Trypanosoma brucei Tb927.11.6710 (predicted tetratricopeptide repeat (TPR) protein)

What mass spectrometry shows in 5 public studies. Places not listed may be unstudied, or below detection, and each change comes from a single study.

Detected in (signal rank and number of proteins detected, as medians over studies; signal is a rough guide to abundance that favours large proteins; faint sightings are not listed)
* cultured cells | #1700 of 3600 (3 studies, 1600 to 2300)
* bloodstream form | #2100 of 3900 (1 study)

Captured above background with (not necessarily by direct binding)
* ALPH1-TurboID (endogenous) vs parental cells without TurboID — streptavidin pull-downs from procyclic Trypanosoma brucei cells — quantified only in ALPH1 endogenous (n=2)